**CL 36:4_40:8**

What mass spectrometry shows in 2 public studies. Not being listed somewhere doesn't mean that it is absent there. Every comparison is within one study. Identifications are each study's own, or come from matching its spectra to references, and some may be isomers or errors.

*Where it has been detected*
- brown adipose tissue (Mus musculus) [1 study]
- eye (Mus musculus) [1 study]
- kidney (Mus musculus) [1 study]
- liver (Mus musculus) [1 study]
- skeletal muscle (Mus musculus) [1 study]
- small intestine (Mus musculus) [1 study]
- adipose tissue (Mus musculus) [1 study]

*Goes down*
- Fads2 knockout vs wild type — liver of 8-10 week old male C57BL/6J mice — 1.9-fold (n=3)